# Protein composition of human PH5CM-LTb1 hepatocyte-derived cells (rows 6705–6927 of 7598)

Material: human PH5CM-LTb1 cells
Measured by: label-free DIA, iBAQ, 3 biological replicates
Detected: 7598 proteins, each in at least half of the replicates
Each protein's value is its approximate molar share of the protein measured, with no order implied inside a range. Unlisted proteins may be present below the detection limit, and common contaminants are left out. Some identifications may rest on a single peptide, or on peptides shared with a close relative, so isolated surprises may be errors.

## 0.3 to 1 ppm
ABCA13 ATP-binding cassette sub-family A member 13
ABL1 Tyrosine-protein kinase ABL1
ADAMTS1 A disintegrin and metalloproteinase with thrombospondin motifs 1
ADCY9 Adenylate cyclase type 9
AFAP1L2 Actin filament-associated protein 1-like 2
ALG13 UDP-N-acetylglucosamine transferase subunit ALG13
ANGEL2 Protein angel homolog 2
ANK2 Ankyrin-2
ANKIB1 Ankyrin repeat and IBR domain-containing protein 1
ANKRD10 Ankyrin repeat domain-containing protein 10
ANKRD27 Ankyrin repeat domain-containing protein 27
AP5B1 AP-5 complex subunit beta-1
APBB2 Amyloid beta precursor protein binding family B member 2
ARFGEF3 Brefeldin A-inhibited guanine nucleotide-exchange protein 3
ARHGAP21 Rho GTPase-activating protein 21
ARHGEF17 Rho guanine nucleotide exchange factor 17
ARL6 ADP-ribosylation factor-like protein 6
ARVCF Splicing regulator ARVCF
ASXL2 Putative Polycomb group protein ASXL2
BACH1 Transcription regulator protein BACH1
BCKDHB 2-oxoisovalerate dehydrogenase subunit beta, mitochondrial
BEND3 BEN domain-containing protein 3
BHMT2 S-methylmethionine--homocysteine S-methyltransferase BHMT2
BIRC3 Baculoviral IAP repeat-containing protein 3
BRD9 Bromodomain-containing protein 9
BRF1 Transcription factor IIIB 90 kDa subunit
C3orf38 Uncharacterized protein C3orf38
CACNB3 Voltage-dependent L-type calcium channel subunit beta-3
CAMKK2 Calcium/calmodulin-dependent protein kinase kinase 2
CAMSAP3 Calmodulin-regulated spectrin-associated protein 3
CBX2 Chromobox protein homolog 2
CBY1 Protein chibby homolog 1
CCDC14 Coiled-coil domain-containing protein 14
CCDC186 Coiled-coil domain-containing protein 186
CCHCR1 Coiled-coil alpha-helical rod protein 1
CCNT2 Cyclin-T2
CDK14 Cyclin-dependent kinase 14
CEP135 Centrosomal protein of 135 kDa
CEP20 Centrosomal protein 20
CERS5 Ceramide synthase 5
CFAP47 Cilia- and flagella-associated protein 47
CHTF8 Chromosome transmission fidelity protein 8 homolog
CLSTN1 Calsyntenin-1
COL10A1 Collagen alpha-1(X) chain
COL5A1 Collagen alpha-1(V) chain
COL6A2 Collagen alpha-2(VI) chain
COP1 E3 ubiquitin-protein ligase COP1
COQ8B Atypical kinase COQ8B, mitochondrial
CPEB4 Cytoplasmic polyadenylation element-binding protein 4
CPNE7 Copine-7
CRIM1 Cysteine-rich motor neuron 1 protein
CTSV Cathepsin L2
CUL7 Cullin-7
CYB5R4 Cytochrome b5 reductase 4
CYFIP2 Cytoplasmic FMR1-interacting protein 2
CYP2C8 Cytochrome P450 2C8
CYP4V2 Cytochrome P450 4V2
D2HGDH D-2-hydroxyglutarate dehydrogenase, mitochondrial
DAPK1 Death-associated protein kinase 1
DCAF10 DDB1- and CUL4-associated factor 10
DCUN1D3 DCN1-like protein 3
DDHD1 Phospholipase DDHD1
DERPC Decreased expression in renal and prostate cancer protein
DFFB DNA fragmentation factor subunit beta
DIPK2A Divergent protein kinase domain 2A
DMXL2 DmX-like protein 2
DNA2 DNA replication ATP-dependent helicase/nuclease DNA2
DNM3 Dynamin-3
DROSHA Ribonuclease 3
DXO Decapping and exoribonuclease protein
ELP6 Elongator complex protein 6
EVI5 Ecotropic viral integration site 5 protein homolog
EVI5L EVI5-like protein
F2RL1 Proteinase-activated receptor 2
FBH1 F-box DNA helicase 1
FBXO11 F-box only protein 11
FBXO5 F-box only protein 5
GALNT4 Polypeptide N-acetylgalactosaminyltransferase 4
GCNT1 Beta-1,3-galactosyl-O-glycosyl-glycoprotein beta-1,6-N-acetylglucosaminyltransferase
GMEB1 Glucocorticoid modulatory element-binding protein 1
GON4L GON-4-like protein
GPR180 Integral membrane protein GPR180
GSE1 Genetic suppressor element 1
GSTCD Glutathione S-transferase C-terminal domain-containing protein
HASPIN Serine/threonine-protein kinase haspin
HEG1 Protein HEG homolog 1
HEXIM2 Protein HEXIM2
HTRA1 Serine protease HTRA1
ICA1 Islet cell autoantigen 1
IGFBP3 Insulin-like growth factor-binding protein 3
IGSF3 Immunoglobulin superfamily member 3
INO80 Chromatin-remodeling ATPase INO80
IPPK Inositol-pentakisphosphate 2-kinase
ITGB5 Integrin beta-5
KANSL3 KAT8 regulatory NSL complex subunit 3
KATNAL2 Katanin p60 ATPase-containing subunit A-like 2
KDM5B Lysine-specific demethylase 5B
KIAA0319L Dyslexia-associated protein KIAA0319-like protein
KIAA1671 Uncharacterized protein KIAA1671
KIF18A Kinesin-like protein KIF18A
KLHL22 Kelch-like protein 22
L3MBTL2 Lethal(3)malignant brain tumor-like protein 2
LAMC2 Laminin subunit gamma-2
LARP6 La-related protein 6
LENG8 Leukocyte receptor cluster member 8
LGR4 Leucine-rich repeat-containing G-protein coupled receptor 4
LIN54 Protein lin-54 homolog
LMBRD1 Lysosomal cobalamin transport escort protein LMBD1
LRP8 Low-density lipoprotein receptor-related protein 8
LRRC14 Leucine-rich repeat-containing protein 14
MAGI1 Membrane-associated guanylate kinase, WW and PDZ domain-containing protein 1
MAML1 Mastermind-like protein 1
MAN2A2 Alpha-mannosidase 2x
MAN2B2 Epididymis-specific alpha-mannosidase
MAP4K2 Mitogen-activated protein kinase kinase kinase kinase 2
MCUB Calcium uniporter regulatory subunit MCUb, mitochondrial
MCUR1 Mitochondrial calcium uniporter regulator 1
MEX3A RNA-binding protein MEX3A
MEX3C RNA-binding E3 ubiquitin-protein ligase MEX3C
MFSD6 Major facilitator superfamily domain-containing protein 6
MGARP Protein MGARP
MIER2 Mesoderm induction early response protein 2
MMP24OS Protein MMP24OS
MNT Max-binding protein MNT
MOB3A MOB kinase activator 3A
MRNIP MRN complex-interacting protein
MROH1 Maestro heat-like repeat-containing protein family member 1
MTUS1 Microtubule-associated tumor suppressor 1
MYO5C Unconventional myosin-Vc
NAGPA N-acetylglucosamine-1-phosphodiester alpha-N-acetylglucosaminidase
NAV3 Neuron navigator 3
NCOA6 Nuclear receptor coactivator 6
NDOR1 NADPH-dependent diflavin oxidoreductase 1
NEBL Nebulette
NSUN7 Putative methyltransferase NSUN7
OAS1 2'-5'-oligoadenylate synthase 1
OSBPL5 Oxysterol-binding protein-related protein 5
PAK6 Serine/threonine-protein kinase PAK 6
PAN3 PAN2-PAN3 deadenylation complex subunit PAN3
PARS2 Probable proline--tRNA ligase, mitochondrial
PASK PAS domain-containing serine/threonine-protein kinase
PCGF5 Polycomb group RING finger protein 5
PDZD7 PDZ domain-containing protein 7
PGPEP1 Pyroglutamyl-peptidase 1
PHF19 PHD finger protein 19
PHLDB3 Pleckstrin homology-like domain family B member 3
PIEZO1 Piezo-type mechanosensitive ion channel component 1
PIK3CA Phosphatidylinositol 4,5-bisphosphate 3-kinase catalytic subunit alpha isoform
PJA1 E3 ubiquitin-protein ligase Praja-1
PJA2 E3 ubiquitin-protein ligase Praja-2
PKHD1 Fibrocystin
PLCD1 1-phosphatidylinositol 4,5-bisphosphate phosphodiesterase delta-1
PLD1 Phospholipase D1
PLXNA2 Plexin-A2
PLXNA4 Plexin-A4
POM121 Nuclear envelope pore membrane protein POM 121
PRR12 Proline-rich protein 12
PTPN13 Tyrosine-protein phosphatase non-receptor type 13
PTPRG Receptor-type tyrosine-protein phosphatase gamma
PXK PX domain-containing protein kinase-like protein
RAB4B Ras-related protein Rab-4B
RAP2A Ras-related protein Rap-2a
RAPGEF6 Rap guanine nucleotide exchange factor 6
RBBP8 DNA endonuclease RBBP8
RBM41 RNA-binding protein 41
REX1BD Required for excision 1-B domain-containing protein
RFXANK DNA-binding protein RFXANK
RINT1 RAD50-interacting protein 1
RLIM E3 ubiquitin-protein ligase RLIM
RNF14 E3 ubiquitin-protein ligase RNF14
RNPC3 RNA-binding region-containing protein 3
RREB1 Ras-responsive element-binding protein 1
RTN1 Reticulon-1
SDR39U1 Epimerase family protein SDR39U1
SECISBP2L Selenocysteine insertion sequence-binding protein 2-like
SETX Probable helicase senataxin
SFRP1 Secreted frizzled-related protein 1
SHQ1 Protein SHQ1 homolog
SHROOM3 Protein Shroom3
SLC17A5 Sialin
SLC20A2 Sodium-dependent phosphate transporter 2
SLC25A17 Peroxisomal membrane protein PMP34
SLC25A44 Solute carrier family 25 member 44
SMPD1 Sphingomyelin phosphodiesterase
SNX13 Sorting nexin-13
SOCS2 Suppressor of cytokine signaling 2
SOX6 Transcription factor SOX-6
SP2 Transcription factor Sp2
SPOP Speckle-type POZ protein
SRF Serum response factor
SSX2IP Afadin- and alpha-actinin-binding protein
STAP2 Signal-transducing adaptor protein 2
STX1A Syntaxin-1A
SYNE3 Nesprin-3
TAB3 TGF-beta-activated kinase 1 and MAP3K7-binding protein 3
TAF1C TATA box-binding protein-associated factor RNA polymerase I subunit C
TATDN3 Deoxyribonuclease TATDN3
TCTN3 Tectonic-3
TEPSIN AP-4 complex accessory subunit Tepsin
TGFBR3 Transforming growth factor beta receptor type 3
TGFBRAP1 Transforming growth factor-beta receptor-associated protein 1
TIMP2 Metalloproteinase inhibitor 2
TMEM222 Transmembrane protein 222
TNC Tenascin
TNFAIP8 Tumor necrosis factor alpha-induced protein 8
TNFRSF21 Tumor necrosis factor receptor superfamily member 21
TNRC6A Trinucleotide repeat-containing gene 6A protein
TNRC6C Trinucleotide repeat-containing gene 6C protein
TNS2 Tensin-2
TPGS1 Tubulin polyglutamylase complex subunit 1
TSC1 Hamartin
TTC39C Tetratricopeptide repeat protein 39C
TXNDC11 Thioredoxin domain-containing protein 11
TYSND1 Peroxisomal leader peptide-processing protease
USP33 Ubiquitin carboxyl-terminal hydrolase 33
ZDHHC3 Palmitoyltransferase ZDHHC3
ZFYVE21 Zinc finger FYVE domain-containing protein 21
ZKSCAN1 Zinc finger protein with KRAB and SCAN domains 1
ZMYM1 Zinc finger MYM-type protein 1
ZNF574 Zinc finger protein 574
ZNF644 Zinc finger protein 644
ZNF787 Zinc finger protein 787
ZNG1B Zinc-regulated GTPase metalloprotein activator 1B